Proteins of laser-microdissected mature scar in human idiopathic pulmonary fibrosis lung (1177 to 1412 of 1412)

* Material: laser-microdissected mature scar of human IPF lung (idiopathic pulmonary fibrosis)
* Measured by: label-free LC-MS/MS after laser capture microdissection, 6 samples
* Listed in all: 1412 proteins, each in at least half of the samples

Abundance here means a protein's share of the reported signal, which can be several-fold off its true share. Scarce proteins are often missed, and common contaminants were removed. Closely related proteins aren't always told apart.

Rank,Gene name,Protein,Amount (ppm),Detected in
1177,TBXAS1,Thromboxane-A synthase,62,4/6
1178,SEPTIN8,Septin-8,62,5/6
1179,GCN1,Stalled ribosome sensor GCN1,62,5/6
1180,ITGAV,Integrin alpha-V,62,4/6
1181,CSK,Tyrosine-protein kinase CSK,62,6/6
1182,LSP1,Lymphocyte-specific protein 1,61,5/6
1183,LARS1,"Leucine--tRNA ligase, cytoplasmic",61,6/6
1184,BASP1,Brain acid soluble protein 1,61,3/6
1185,MACF1,"Microtubule-actin cross-linking factor 1, isoforms 1/2/3/4/5",61,6/6
1186,GET3,ATPase GET3,61,3/6
1187,RAB5A,Ras-related protein Rab-5A,61,3/6
1188,USP9X,Ubiquitin carboxyl-terminal hydrolase 9X,61,5/6
1189,CPQ,Carboxypeptidase Q,61,4/6
1190,CTSS,Cathepsin S,60,4/6
1191,SRM,Spermidine synthase,60,4/6
1192,ASL,Argininosuccinate lyase,60,5/6
1193,SPON1,Spondin-1,59,5/6
1194,CTNND1,Catenin delta-1,59,5/6
1195,STAT1,Signal transducer and activator of transcription 1-alpha/beta,59,6/6
1196,LAMB1,Laminin subunit beta-1,59,6/6
1197,PEPD,Xaa-Pro dipeptidase,59,3/6
1198,GLG1,Golgi apparatus protein 1,59,3/6
1199,SH3GL1/SH3GL2,Endophilin-A2,58,4/6
1200,MTA2,Metastasis-associated protein MTA2,58,4/6
1201,UBE2L3/UBE2L5,Ubiquitin-conjugating enzyme E2 L3,58,3/6
1202,APOB,Apolipoprotein B-100,58,5/6
1203,PRRC1,Protein PRRC1,58,3/6
1204,TAPBP,Tapasin,57,3/6
1205,TPD52,Tumor protein D52,57,3/6
1206,C1QBP,"Complement component 1 Q subcomponent-binding protein, mitochondrial",57,3/6
1207,CTBP1,C-terminal-binding protein 1,57,4/6
1208,TAP1,Antigen peptide transporter 1,57,5/6
1209,SLC3A2,Amino acid transporter heavy chain SLC3A2,57,4/6
1210,TBCB,Tubulin-folding cofactor B,57,4/6
1211,PPP2R2A,Serine/threonine-protein phosphatase 2A 55 kDa regulatory subunit B alpha isoform,56,5/6
1212,TMOD3,Tropomodulin-3,56,3/6
1213,PRCP,Lysosomal Pro-X carboxypeptidase,56,3/6
1214,NES,Nestin,55,6/6
1215,GGCT,Gamma-glutamylcyclotransferase,55,4/6
1216,ATP6V1C1,V-type proton ATPase subunit C 1,55,5/6
1217,LAMA5,Laminin subunit alpha-5,55,6/6
1218,CD63,CD63 antigen,55,3/6
1219,GLRX,Glutaredoxin-1,55,3/6
1220,NDUFB4,NADH dehydrogenase [ubiquinone] 1 beta subcomplex subunit 4,55,3/6
1221,SNAP23,Synaptosomal-associated protein 23,55,3/6
1222,UQCRFS1/UQCRFS1P1,"Cytochrome b-c1 complex subunit Rieske, mitochondrial",55,3/6
1223,LPCAT1,Lysophosphatidylcholine acyltransferase 1,55,6/6
1224,SNX12,Sorting nexin-12,54,3/6
1225,ZNF207,BUB3-interacting and GLEBS motif-containing protein ZNF207,54,4/6
1226,BST2,Bone marrow stromal antigen 2,54,5/6
1227,ATP2B4/ATP2B3,Plasma membrane calcium-transporting ATPase 4,53,4/6
1228,GARS1,Glycine--tRNA ligase,53,4/6
1229,OLFML1,Olfactomedin-like protein 1,53,4/6
1230,PTMS,Parathymosin,53,3/6
1231,SMU1,WD40 repeat-containing protein SMU1,53,3/6
1232,SCAMP3,Secretory carrier-associated membrane protein 3,53,3/6
1233,COPS5,COP9 signalosome complex subunit 5,52,4/6
1234,TES,Testin,52,4/6
1235,ABI1,Abl interactor 1,52,3/6
1236,APPL1,DCC-interacting protein 13-alpha,52,4/6
1237,CD14,Monocyte differentiation antigen CD14,52,3/6
1238,LMCD1,LIM and cysteine-rich domains protein 1,51,4/6
1239,GPD1L,Glycerol-3-phosphate dehydrogenase 1-like protein,51,4/6
1240,SGCD,Delta-sarcoglycan,51,4/6
1241,DDX6,Probable ATP-dependent RNA helicase DDX6,51,4/6
1242,UQCRB,Cytochrome b-c1 complex subunit 7,51,3/6
1243,C4A,Complement C4-A,50,3/6
1244,CMPK1,UMP-CMP kinase,50,3/6
1245,ASPH,Aspartyl/asparaginyl beta-hydroxylase,50,3/6
1246,ACSL1,Long-chain-fatty-acid--CoA ligase 1,50,6/6
1247,PTGR1,Prostaglandin reductase 1,49,3/6
1248,TFRC,Transferrin receptor protein 1,49,4/6
1249,DDX46,Probable ATP-dependent RNA helicase DDX46,49,5/6
1250,PALM2AKAP2,PALM2-AKAP2 fusion protein,48,6/6
1251,ACIN1,Apoptotic chromatin condensation inducer in the nucleus,48,4/6
1252,LBR,Delta(14)-sterol reductase LBR,48,4/6
1253,RNASE2,Non-secretory ribonuclease,47,3/6
1254,IGLV6-57,Immunoglobulin lambda variable 6-57,47,3/6
1255,IGHV3-7,Immunoglobulin heavy variable 3-7,47,3/6
1256,RPA1,Replication protein A 70 kDa DNA-binding subunit,47,3/6
1257,SUCLA2,"Succinate--CoA ligase [ADP-forming] subunit beta, mitochondrial",46,5/6
1258,ORM1,Alpha-1-acid glycoprotein 1,46,3/6
1259,ALOX5,Polyunsaturated fatty acid 5-lipoxygenase,46,5/6
1260,YARS1,"Tyrosine--tRNA ligase, cytoplasmic",46,4/6
1261,UTRN,Utrophin,46,6/6
1262,PCK2,"Phosphoenolpyruvate carboxykinase [GTP], mitochondrial",46,6/6
1263,INF2,Inverted formin-2,45,4/6
1264,EIF5,Eukaryotic translation initiation factor 5,45,3/6
1265,ALG5,Dolichyl-phosphate beta-glucosyltransferase,45,4/6
1266,NPNT,Nephronectin,45,3/6
1267,PPA2,"Inorganic pyrophosphatase 2, mitochondrial",45,4/6
1268,FAM120A,Constitutive coactivator of PPAR-gamma-like protein 1,44,3/6
1269,SLC25A4,ADP/ATP translocase 1,44,3/6
1270,MYO1B,Unconventional myosin-Ib,44,6/6
1271,ATP1B1,Sodium/potassium-transporting ATPase subunit beta-1,44,4/6
1272,FAH,Fumarylacetoacetase,44,3/6
1273,VAPA,Vesicle-associated membrane protein-associated protein A,44,3/6
1274,LIMCH1,LIM and calponin homology domains-containing protein 1,44,4/6
1275,DYSF,Dysferlin,43,4/6
1276,CPT1A,"Carnitine O-palmitoyltransferase 1, liver isoform",43,3/6
1277,IGF2R,Cation-independent mannose-6-phosphate receptor,43,6/6
1278,DPM1,Dolichol-phosphate mannosyltransferase subunit 1,43,4/6
1279,PFKM,"ATP-dependent 6-phosphofructokinase, muscle type",42,3/6
1280,GNAQ,Guanine nucleotide-binding protein G(q) subunit alpha,42,3/6
1281,ARRB1,Beta-arrestin-1,42,3/6
1282,SDHB,"Succinate dehydrogenase [ubiquinone] iron-sulfur subunit, mitochondrial",42,4/6
1283,RALA,Ras-related protein Ral-A,41,4/6
1284,ADPRS,ADP-ribosylhydrolase ARH3,41,4/6
1285,UFC1,Ubiquitin-fold modifier-conjugating enzyme 1,41,3/6
1286,ARAP1,"Arf-GAP with Rho-GAP domain, ANK repeat and PH domain-containing protein 1",41,5/6
1287,AAMDC,Mth938 domain-containing protein,41,4/6
1288,GLB1,Beta-galactosidase,41,4/6
1289,NAXD,ATP-dependent (S)-NAD(P)H-hydrate dehydratase,41,4/6
1290,GPS1,COP9 signalosome complex subunit 1,40,3/6
1291,PRH1,Salivary acidic proline-rich phosphoprotein 1/2,40,3/6
1292,LPCAT2,Lysophosphatidylcholine acyltransferase 2,40,3/6
1293,SORBS3,Vinexin,40,4/6
1294,AEBP1,Adipocyte enhancer-binding protein 1,40,5/6
1295,NIT1,Deaminated glutathione amidase,40,3/6
1296,PREP,Prolyl endopeptidase,40,3/6
1297,PRPF31,U4/U6 small nuclear ribonucleoprotein Prp31,39,4/6
1298,PLCG2,"1-phosphatidylinositol 4,5-bisphosphate phosphodiesterase gamma-2",39,4/6
1299,RDH14,Retinol dehydrogenase 14,39,4/6
1300,RNF213,E3 ubiquitin-protein ligase RNF213,39,5/6
1301,COL12A1,Collagen alpha-1(XII) chain,39,5/6
1302,RPS27,Small ribosomal subunit protein eS27,39,3/6
1303,UBR4,E3 ubiquitin-protein ligase UBR4,39,4/6
1304,MGP,Matrix Gla protein,39,3/6
1305,ARHGEF1,Rho guanine nucleotide exchange factor 1,38,4/6
1306,VPS13C,Intermembrane lipid transfer protein VPS13C,38,4/6
1307,AGR2,Anterior gradient protein 2 homolog,38,3/6
1308,ACADSB,"Short/branched chain specific acyl-CoA dehydrogenase, mitochondrial",38,3/6
1309,SF1,Splicing factor 1,38,3/6
1310,NEK9,Serine/threonine-protein kinase Nek9,38,4/6
1311,CNRIP1,CB1 cannabinoid receptor-interacting protein 1,38,4/6
1312,ABCA3,Phospholipid-transporting ATPase ABCA3,38,4/6
1313,HNRNPH2,Heterogeneous nuclear ribonucleoprotein H2,37,3/6
1314,IGHG3,Immunoglobulin heavy constant gamma 3,37,3/6
1315,CYP1B1,Cytochrome P450 1B1,37,3/6
1316,NHERF2,Na(+)/H(+) exchange regulatory cofactor NHE-RF2,37,5/6
1317,BAG6,Large proline-rich protein BAG6,36,4/6
1318,PDLIM2,PDZ and LIM domain protein 2,36,3/6
1319,CRYL1,Lambda-crystallin homolog,36,3/6
1320,FDXR,"NADPH:adrenodoxin oxidoreductase, mitochondrial",35,5/6
1321,DUSP23,Dual specificity protein phosphatase 23,35,4/6
1322,COMMD2,COMM domain-containing protein 2,35,3/6
1323,API5,Apoptosis inhibitor 5,35,3/6
1324,MAP1S,Microtubule-associated protein 1S,35,3/6
1325,EIF1AX/EIF1AY,"Eukaryotic translation initiation factor 1A, X-chromosomal",35,3/6
1326,PLXDC2,Plexin domain-containing protein 2,35,3/6
1327,CPSF6,Cleavage and polyadenylation specificity factor subunit 6,34,3/6
1328,CTNNA1,Catenin alpha-1,34,5/6
1329,MCAM,Cell surface glycoprotein MUC18,34,3/6
1330,HSD17B11,Estradiol 17-beta-dehydrogenase 11,34,4/6
1331,HSPA12B,Heat shock 70 kDa protein 12B,34,5/6
1332,PIN1,Peptidyl-prolyl cis-trans isomerase NIMA-interacting 1,33,3/6
1333,MNDA,Myeloid cell nuclear differentiation antigen,33,3/6
1334,PSMD7,26S proteasome non-ATPase regulatory subunit 7,33,4/6
1335,HIBCH,"3-hydroxyisobutyryl-CoA hydrolase, mitochondrial",33,4/6
1336,SUSD2,Sushi domain-containing protein 2,33,3/6
1337,NIPSNAP3A,Protein NipSnap homolog 3A,32,3/6
1338,NUDC,Nuclear migration protein nudC,32,3/6
1339,ALDH1L2,Mitochondrial 10-formyltetrahydrofolate dehydrogenase,32,3/6
1340,SULT1A1/SULT1A2,Sulfotransferase 1A1,32,3/6
1341,HMOX1,Heme oxygenase 1,32,3/6
1342,WASHC5,WASH complex subunit 5,31,4/6
1343,TXNL1,Thioredoxin-like protein 1,31,3/6
1344,TKFC,Triokinase/FMN cyclase,31,3/6
1345,VPS26B,Vacuolar protein sorting-associated protein 26B,31,4/6
1346,PTPN23,Tyrosine-protein phosphatase non-receptor type 23,31,4/6
1347,CERS2,Ceramide synthase 2,31,3/6
1348,LEMD2,LEM domain-containing protein 2,31,3/6
1349,ME1,NADP-dependent malic enzyme,31,3/6
1350,PRPF19,Pre-mRNA-processing factor 19,31,3/6
1351,SSH3,Protein phosphatase Slingshot homolog 3,31,4/6
1352,PIGR,Polymeric immunoglobulin receptor,30,3/6
1353,STAT6,Signal transducer and activator of transcription 6,30,3/6
1354,POLR2B,DNA-directed RNA polymerase II subunit RPB2,30,4/6
1355,EPS15,Epidermal growth factor receptor substrate 15,30,3/6
1356,TRIOBP,TRIO and F-actin-binding protein,30,4/6
1357,FHOD1,FH1/FH2 domain-containing protein 1,30,4/6
1358,PTGDS,Prostaglandin-H2 D-isomerase,30,4/6
1359,STXBP3,Syntaxin-binding protein 3,29,3/6
1360,SMC3,Structural maintenance of chromosomes protein 3,29,5/6
1361,GM2A,Ganglioside GM2 activator,29,3/6
1362,IFI16,Gamma-interferon-inducible protein 16,29,3/6
1363,SON,Protein SON,29,3/6
1364,GMPS,GMP synthase [glutamine-hydrolyzing],28,3/6
1365,MOXD1,DBH-like monooxygenase protein 1,28,3/6
1366,PAFAH1B1,Platelet-activating factor acetylhydrolase IB subunit beta,28,3/6
1367,POF1B,Protein POF1B,28,4/6
1368,DDX42,ATP-dependent RNA helicase DDX42,28,4/6
1369,QSOX1,Sulfhydryl oxidase 1,28,3/6
1370,EIF4G2,Eukaryotic translation initiation factor 4 gamma 2,28,3/6
1371,PCOLCE,Procollagen C-endopeptidase enhancer 1,27,4/6
1372,CAPS,Calcyphosin,27,4/6
1373,SMC1A,Structural maintenance of chromosomes protein 1A,27,3/6
1374,VPS4B,Vacuolar protein sorting-associated protein 4B,27,3/6
1375,IDH3B,"Isocitrate dehydrogenase [NAD] subunit beta, mitochondrial",27,3/6
1376,LIMA1,LIM domain and actin-binding protein 1,26,3/6
1377,GPD2,"Glycerol-3-phosphate dehydrogenase, mitochondrial",26,3/6
1378,DCLK1,Serine/threonine-protein kinase DCLK1,26,3/6
1379,CHMP4B,Charged multivesicular body protein 4b,26,3/6
1380,VPS18,Vacuolar protein sorting-associated protein 18 homolog,26,3/6
1381,SLC27A3,Long-chain fatty acid transport protein 3,25,3/6
1382,CRTAP,Cartilage-associated protein,25,4/6
1383,PFKP,"ATP-dependent 6-phosphofructokinase, platelet type",25,3/6
1384,AGR3,Anterior gradient protein 3,24,3/6
1385,LSS,Lanosterol synthase,24,4/6
1386,NCEH1,Neutral cholesterol ester hydrolase 1,24,3/6
1387,HUWE1,E3 ubiquitin-protein ligase HUWE1,24,3/6
1388,GMDS,"GDP-mannose 4,6 dehydratase",24,3/6
1389,ACAT2,"Acetyl-CoA acetyltransferase, cytosolic",21,3/6
1390,TST,Thiosulfate sulfurtransferase,21,3/6
1391,CDK5RAP3,CDK5 regulatory subunit-associated protein 3,21,3/6
1392,DIAPH2,Protein diaphanous homolog 2,21,3/6
1393,SPTB,"Spectrin beta chain, erythrocytic",20,4/6
1394,ITGAX,Integrin alpha-X,19,3/6
1395,RRAGC/RRAGD,Ras-related GTP-binding protein C,18,3/6
1396,VPS4A,Vacuolar protein sorting-associated protein 4A,18,3/6
1397,CSDE1,Cold shock domain-containing protein E1,17,3/6
1398,EML3,Echinoderm microtubule-associated protein-like 3,16,3/6
1399,BCAM,Basal cell adhesion molecule,16,3/6
1400,PPL,Periplakin,16,6/6
1401,SPTA1,"Spectrin alpha chain, erythrocytic 1",16,5/6
1402,PAPSS2,Bifunctional 3'-phosphoadenosine 5'-phosphosulfate synthase 2,16,4/6
1403,DFFA,DNA fragmentation factor subunit alpha,15,3/6
1404,HPGD,15-hydroxyprostaglandin dehydrogenase [NAD(+)],15,3/6
1405,WDR13,WD repeat-containing protein 13,15,3/6
1406,IKBIP,Inhibitor of nuclear factor kappa-B kinase-interacting protein,15,3/6
1407,AGRN,Agrin,15,3/6
1408,GSDMA,Gasdermin-A,13,5/6
1409,MMP28,Matrix metalloproteinase-28,13,3/6
1410,ACAA1,"3-ketoacyl-CoA thiolase, peroxisomal",12,3/6
1411,HAL,Histidine ammonia-lyase,11,3/6
1412,EVPL,Envoplakin,5.2,3/6